Title: TCDM_02086 (Calmodulin), Trypanosoma cruzi

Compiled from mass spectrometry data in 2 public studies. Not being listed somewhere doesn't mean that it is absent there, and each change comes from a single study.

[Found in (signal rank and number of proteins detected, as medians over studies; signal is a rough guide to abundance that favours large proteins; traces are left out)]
cultured cells — #520 of 3400 (2 studies, 410 to 640)
cultured cells (Trypanosoma cruzi with Rattus norvegicus) — #960 of 3100 (1 study)

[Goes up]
metacyclic trypomastigotes vs epimastigotes, in Trypanosoma cruzi Sylvio X10 metacyclic trypomastigotes purified from culture vs Trypanosoma cruzi Sylvio X10 epimastigotes from axenic culture: 2.8-fold (n=4)
cell-derived trypomastigotes vs epimastigotes, in Trypanosoma cruzi Sylvio X10 cell culture-derived trypomastigotes from infected H9-C2 cardiomyocyte cultures vs Trypanosoma cruzi Sylvio X10 epimastigotes from axenic culture: 1.8-fold (n=4)